== UDP-N-acetylglucosamine pyrophosphorylase 1 (Uap1) in Rattus norvegicus ==

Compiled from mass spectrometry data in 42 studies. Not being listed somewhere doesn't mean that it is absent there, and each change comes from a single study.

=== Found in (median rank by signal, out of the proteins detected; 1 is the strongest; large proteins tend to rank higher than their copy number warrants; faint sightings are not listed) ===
• submandibular gland: rank 800 of 4700 (1 study)
• bone marrow mesenchymal stromal cells: rank 1100 of 7300 (1 study)
• cardiac fibroblasts: rank 660 of 2800 (1 study)
• cardiomyocyte-neuron co-culture: rank 730 of 2500 (1 study)
• colon: rank 720 of 1800 (1 study)
• cardiomyocytes: rank 1200 of 4200 (2 studies, 710 to 1600)
• trigeminal ganglion: rank 1300 of 4800 (1 study)
• RCS cells: rank 1100 of 3400 (1 study)
• primitive heart tube: rank 1700 of 7100 (1 study)
• right atrium: rank 1700 of 5700 (1 study)
• left atrium: rank 1800 of 5600 (1 study)
• heart primordium: rank 2100 of 7200 (1 study)
• prostate: rank 1600 of 3900 (1 study)
• heart left ventricle: rank 1500 of 3300 (4 studies, 1100 to 2200)
• lung: rank 2300 of 7600 (2 studies, 1900 to 2800)
• left ventricle: rank 2100 of 5400 (1 study)
• spinal cord: rank 2400 of 6700 (2 studies, 2000 to 2800)
• right ventricle: rank 2200 of 5300 (1 study)
• hippocampus: rank 2800 of 8500 (2 studies, 2000 to 3700)
• ovary: rank 1500 of 2400 (1 study)
• astrocytes: rank 1900 of 3700 (1 study)
• nucleus accumbens: rank 2500 of 5900 (2 studies, 1800 to 3100)
• heart: rank 2500 of 5400 (4 studies, 1800 to 2800)
• liver: rank 2300 of 4600 (3 studies, 2300 to 2700)
• PC12 cells: rank 2200 of 3900 (1 study)
• spermatocytes: rank 2300 of 4300 (1 study)
• atrial cardiomyocytes: rank 2400 of 4400 (1 study)
• medial prefrontal cortex: rank 2500 of 4500 (1 study)
• NR8383 cells: rank 2900 of 6000 (1 study)
• R28 cells: rank 2800 of 4200 (1 study)
• cultured neuronal cells: rank 3700 of 6300 (1 study)
• testis: rank 3700 of 5600 (1 study)
• neurointermediate lobe of pituitary: rank 4100 of 7000 (1 study)
• INS-1E cells: rank 5000 of 10000 (1 study)
• kidney: rank 5200 of 7600 (2 studies, 5000 to 5500)

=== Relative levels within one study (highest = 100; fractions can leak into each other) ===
• microvascular fragment spheroids 100, angiotumoroids 64, tumor cell spheroids 41
• fractions of INS-1E cells: cytoplasm 100, whole 29

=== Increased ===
• hearts of young Sprague-Dawley rats, males and females pooled; doxorubicin vs saline: 1.5× (n=6)
• left ventricle of heart of adult male Wistar rats; LPS-induced septic shock vs saline control: 1.5× (n=6)
• neonatal rat ventricular myocytes in culture; Tbx18 transduction vs GFP transduction: 1.6× (n=5)
• rat alveolar macrophage NR8383 cells; iE-DAP with CDX vs iE-DAP alone: 1.6× (n=4)
• spinal cord of adult Sprague-Dawley rats; cryoapplication spinal cord injury site vs intact (15 h): 1.6× (n=2)

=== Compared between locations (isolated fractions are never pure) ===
• Rattus norvegicus INS-1E cells; cytoplasm vs total lysate: 2.6× higher (n=3)
• heart tissue of rats; right atrium vs right ventricle: 1.6× higher (n=3)